PP_2308 – Acyl-CoA thioesterase II in Pseudomonas putida

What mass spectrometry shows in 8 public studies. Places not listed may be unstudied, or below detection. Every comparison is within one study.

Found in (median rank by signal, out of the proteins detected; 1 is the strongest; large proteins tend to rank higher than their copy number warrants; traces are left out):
cultured cells; rank 1000 of 2100 (6 studies, 860 to 1400)

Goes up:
engineered Pseudomonas putida KT2440 strain 2162 cells; fleQ deletion vs parent strain: 3.9× (n=4)
engineered Pseudomonas putida KT2440 strain grown in M9 minimal medium; L-malate added to D-alanine vs D-alanine alone: 1.9× (n=3)
Pseudomonas putida KT2440 strain HGL0640 cultured in M9 glucose medium; isoprenol vs no isoprenol: 5.6× (n=3)
Pseudomonas putida KT2440 wild-type strain cultures; acetate vs glucose as carbon source: 2.7× (n=3)
Pseudomonas putida KT2440 CRISPRi strains engineered for isoprenol production; CRISPRi PP_0368+PP_0812+PP_0815+PP_2136 vs control strain: 1.6× (n=3)
Pseudomonas putida KT2440 CRISPRi strains engineered for isoprenol production; CRISPRi PP_0812+PP_0815+PP_2136 vs control strain: 2.8× (n=3)
Pseudomonas putida KT2440 CRISPRi strains engineered for isoprenol production; CRISPRi PP_0812+PP_2136 vs control strain: 3.1× (n=3)

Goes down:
Pseudomonas putida KT2440 CRISPRi strains engineered for isoprenol production; CRISPRi PP_0751+PP_4191 vs control strain: 2.1× (n=3)
Pseudomonas putida KT2440 CRISPRi strains engineered for isoprenol production; CRISPRi PP_0751+PP_4192 vs control strain: 2.2× (n=3)